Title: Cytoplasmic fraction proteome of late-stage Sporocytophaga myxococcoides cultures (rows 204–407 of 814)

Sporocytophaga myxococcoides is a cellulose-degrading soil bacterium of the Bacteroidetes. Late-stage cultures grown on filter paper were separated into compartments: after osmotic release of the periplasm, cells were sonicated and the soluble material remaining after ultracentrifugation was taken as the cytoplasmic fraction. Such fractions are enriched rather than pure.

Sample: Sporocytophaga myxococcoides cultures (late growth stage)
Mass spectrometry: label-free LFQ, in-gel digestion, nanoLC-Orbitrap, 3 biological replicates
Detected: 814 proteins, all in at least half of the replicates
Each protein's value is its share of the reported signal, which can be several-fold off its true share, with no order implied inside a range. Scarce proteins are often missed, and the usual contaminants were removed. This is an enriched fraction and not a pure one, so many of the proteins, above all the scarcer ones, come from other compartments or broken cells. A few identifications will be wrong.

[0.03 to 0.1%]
ade (Adenine deaminase); adk (Adenylate kinase); alaS (Alanine--tRNA ligase); argS (Arginine--tRNA ligase); aroA (3-phosphoshikimate 1-carboxyvinyltransferase); atpG (ATP synthase gamma chain); bipA (Large ribosomal subunit assembly factor BipA); cysS (Cysteine--tRNA ligase); dapB (4-hydroxy-tetrahydrodipicolinate reductase); ddl (D-alanine--D-alanine ligase); dnaA (Chromosomal replication initiator protein DnaA); fabH (Beta-ketoacyl-[acyl-carrier-protein] synthase III).
fabV (Enoyl-[acyl-carrier-protein] reductase [NADH]); ffh (Signal recognition particle protein); glmS (Glutamine--fructose-6-phosphate aminotransferase [isomerizing]); gltX (Glutamate--tRNA ligase); gmd (GDP-mannose 4,6-dehydratase); gyrA (DNA gyrase subunit A); gyrB (DNA gyrase subunit B); hemL (Glutamate-1-semialdehyde 2,1-aminomutase); hisD (Histidinol dehydrogenase); hisH (Imidazole glycerol phosphate synthase subunit HisH); leuC (3-isopropylmalate dehydratase large subunit); metK (S-adenosylmethionine synthase).
mnmE (tRNA modification GTPase MnmE); MYP_10 (Serine protease); MYP_100 (Leucine-rich repeat-containing protein); MYP_1026 (Aminopeptidase); MYP_1060 (Phosphoribosyltransferase domain-containing protein); MYP_1068 (dTDP-4-dehydrorhamnose reductase); MYP_1093 (Enoyl-CoA hydratase); MYP_1146 (DUF5723 domain-containing protein); MYP_1220 (Glyceraldehyde-3-phosphate dehydrogenase); MYP_1229 (Peptidase M28 domain-containing protein); MYP_1241 (Dehydrogenase); MYP_1246 (Sulfate adenylyltransferase subunit 2).
MYP_1268 (Secretion system C-terminal sorting domain-containing protein); MYP_1299 (Peptidase S41); MYP_1315 (RNA polymerase sigma-24 factor); MYP_1324 (30S ribosomal protein S12); MYP_1331 (Large ribosomal subunit protein uL2); MYP_1441 (3-dehydroquinate synthase); MYP_1447 (Succinate dehydrogenase/fumarate reductase, Fe-S protein subunit); MYP_1451 (Malonyl CoA-acyl carrier protein transacylase); MYP_1564 (DUF5723 domain-containing protein); MYP_1570 (Mucoidy inhibitor MuiA family protein); MYP_1626 (PKD domain-containing protein); MYP_1758 (Nucleoside diphosphate kinase).
MYP_1764 (Serine--tRNA ligase); MYP_1807 (Magnesium chelatase subunit ChlI); MYP_1857 (Glutamate synthase (NADH) small subunit); MYP_1889 (Uncharacterized protein); MYP_1909 (beta-glucosidase); MYP_192 (Tryptophan halogenase); MYP_2021 (Phosphate-specific transport system accessory protein PhoU); MYP_2026 (Cyclohex-1-ene-1-carbonyl-CoA dehydrogenase); MYP_2042 (oxoglutarate dehydrogenase (succinyl-transferring)); MYP_2043 (Dihydrolipoyllysine-residue succinyltransferase component of 2-oxoglutarate dehydrogenase complex); MYP_2132 (OmpA-like domain-containing protein); MYP_2146 (Alanine dehydrogenase).
MYP_2156 (cellulase); MYP_2196 (Cytosol aminopeptidase domain-containing protein); MYP_2197 (Pyridoxal phosphate biosynthesis protein); MYP_2203 (Biotin carboxylase); MYP_221 (Carbon-nitrogen hydrolase); MYP_2233 (Methylenetetrahydrofolate reductase); MYP_2247 (glutaryl-CoA dehydrogenase (ETF)); MYP_2275 (Probable cysteine desulfurase); MYP_2334 (Chromosome partitioning protein ParA); MYP_2344 (Chromosome segregation ATPase); MYP_2415 (TonB-dependent receptor); MYP_245 (OmpA-like domain-containing protein).
MYP_2457 (Ragb/susd domain protein); MYP_2499 (Glycosyl transferase family 3 N-terminal domain-containing protein); MYP_2518 (Cysteine synthase); MYP_2588 (beta-glucosidase); MYP_260 (HTH cro/C1-type domain-containing protein); MYP_2621 (Uncharacterized protein); MYP_2622 (Mandelate racemase/muconate lactonizing enzyme C-terminal domain-containing protein); MYP_2725 (Tetracyclin repressor-like C-terminal domain-containing protein); MYP_2893 (Lipid/polyisoprenoid-binding YceI-like domain-containing protein); MYP_2894 (DUF5777 domain-containing protein); MYP_2911 (CHU large protein); MYP_2922 (Putative thioesterase).
MYP_3030 (Peptidase M3A/M3B catalytic domain-containing protein); MYP_3067 (Glycoside hydrolase); MYP_3107 (Secretion system C-terminal sorting domain-containing protein); MYP_3127 (Type 2A encapsulin shell protein SrpI-like domain-containing protein); MYP_3132 (Lipid/polyisoprenoid-binding YceI-like domain-containing protein); MYP_3134 (YceI family protein); MYP_3187 (Short-chain dehydrogenase); MYP_3347 (Extradiol dioxygenase); MYP_3389 (Dihydroorotase); MYP_3406 (DUF4468 domain-containing protein); MYP_3489 (PorV/PorQ family protein); MYP_3507 (Uncharacterized protein).
MYP_3540 (Phosphoenolpyruvate carboxylase); MYP_3559 (Uncharacterized protein); MYP_3562 (Uncharacterized protein); MYP_3609 (Lactate dehydrogenase-like oxidoreductase); MYP_3662 (23S rRNA (Uracil-5-)-methyltransferase RumA); MYP_3691 (CBM-cenC domain-containing protein); MYP_3725 (Cell envelope biogenesis protein OmpA); MYP_3787 (Secretion system C-terminal sorting domain-containing protein); MYP_3790 (UDP-N-acetylglucosamine acyltransferase); MYP_3794 (Chemotaxis protein CheY); MYP_3811 (Endoglucanase); MYP_4004 (Aldehyde dehydrogenase).
MYP_4013 (TIGR00266 family protein); MYP_4079 (Uncharacterized protein); MYP_4145 (Thioredoxin); MYP_4163 (Aminopeptidase N); MYP_4195 (Enoyl-[acyl-carrier-protein] reductase [NADH]); MYP_4205 (Glutamine synthetase); MYP_4244 (Uncharacterized protein); MYP_4246 (Succinate-semialdehyde dehydrogenase); MYP_4250 (3-ketoacyl-ACP reductase); MYP_4320 (dTDP-4-dehydrorhamnose 3,5-epimerase); MYP_4349 (Beta-glucanase); MYP_4362 (Membrane protein LemA).
MYP_4459 (Periplasmic chaperone PpiD); MYP_4507 (Alpha-2-macroglobulin domain-containing protein); MYP_4521 (ribonucleoside-diphosphate reductase); MYP_4570 (Peptidyl-prolyl cis-trans isomerase); MYP_4667 (Acetyltransferase component of pyruvate dehydrogenase complex); MYP_4695 (Acetyl-CoA carboxylase); MYP_470 (Alpha-glucan phosphorylase); MYP_4704 (Outer membrane protein beta-barrel domain-containing protein); MYP_4747 (Cytochrome c oxidase subunit 2); MYP_4752 (Molybdopterin oxidoreductase); MYP_4764 (Aconitate hydratase); MYP_4774 (Peptidase M42).
MYP_4811 (Glucose-1-phosphate thymidylyltransferase); MYP_4817 (Cyclohexane-1-carbonyl-CoA dehydrogenase); MYP_4820 (Ribosomal subunit interface protein); MYP_4828 (OmpH family outer membrane protein); MYP_484 (Histidine kinase); MYP_4849 (Metallo-beta-lactamase); MYP_4853 (Type IX secretion system protein PorV domain-containing protein); MYP_4913 (acetyl-CoA C-acetyltransferase); MYP_4923 (Response regulator of the LytR/AlgR family); MYP_4929 (Deoxyhypusine synthase); MYP_4998 (2-hydroxyacid dehydrogenase); MYP_533 (GTP cyclohydrolase 1 type 2 homolog).
MYP_538 (Secretion system C-terminal sorting domain-containing protein); MYP_554 (3-oxoacyl-[acyl-carrier-protein] synthase 2); MYP_579 (ATPase); MYP_60 (3-oxoacyl-[acyl-carrier-protein] reductase); MYP_618 (2-hydroxyhepta-2,4-diene-1,7-dioate isomerase); MYP_620 (SCP domain-containing protein); MYP_704 (Electron transfer flavoprotein subunit beta); MYP_706 (BFN domain-containing protein); MYP_735 (NADH-quinone oxidoreductase subunit F); MYP_745 (Uncharacterized protein); MYP_757 (Ig-like domain-containing protein); MYP_767 (Uncharacterized protein).
MYP_782 (Penicillin-binding protein activator LpoB); MYP_910 (DNA repair ATPase); MYP_918 (PhoB family transcriptional regulator); MYP_925 (DUF3575 domain-containing protein); MYP_980 (Enoyl-CoA hydratase); MYP_985 (Dolichol-phosphate mannosyltransferase in lipid-linked oligosaccharide synthesis cluster); MYP_994 (Uncharacterized protein); nuoC (NADH-quinone oxidoreductase subunit C); nuoD (NADH-quinone oxidoreductase subunit D); panC (Pantothenate synthetase); pdhA (Pyruvate dehydrogenase E1 component subunit alpha); pfkA (ATP-dependent 6-phosphofructokinase).
pheT (Phenylalanine--tRNA ligase beta subunit); prs (Ribose-phosphate pyrophosphokinase); purA (Adenylosuccinate synthetase); purC (Phosphoribosylaminoimidazole-succinocarboxamide synthase); purH (Bifunctional purine biosynthesis protein PurH); pyrH (Uridylate kinase); queA (S-adenosylmethionine:tRNA ribosyltransferase-isomerase); recA (Protein RecA); rnr (Ribonuclease R); rny (Ribonuclease Y); rpe (Ribulose-phosphate 3-epimerase); rplA (Large ribosomal subunit protein uL1).
rplC (Large ribosomal subunit protein uL3); rplE (Large ribosomal subunit protein uL5); rplF (Large ribosomal subunit protein uL6); rplJ (Large ribosomal subunit protein uL10); rplL (Large ribosomal subunit protein bL12); rplQ (Large ribosomal subunit protein bL17); rplT (Large ribosomal subunit protein bL20); rplV (Large ribosomal subunit protein uL22); rplY (Large ribosomal subunit protein bL25); rpsD (Small ribosomal subunit protein uS4); rpsG (Small ribosomal subunit protein uS7); rpsJ (Small ribosomal subunit protein uS10).
rpsM (Small ribosomal subunit protein uS13); rpsP (Small ribosomal subunit protein bS16); smc (Chromosome partition protein Smc); thrS (Threonine--tRNA ligase); trpA (Tryptophan synthase alpha chain); trpB (Tryptophan synthase beta chain).

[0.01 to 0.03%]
hemE (Uroporphyrinogen decarboxylase); MYP_1747 (Dipeptidyl aminopeptidase/acylaminoacyl peptidase); MYP_3126 (cysteine desulfurase); MYP_3930 (Carbamoyl-phosphate-synthetase); MYP_3959 (Dehydrogenase); MYP_4830 (Outer membrane protein assembly factor BamA).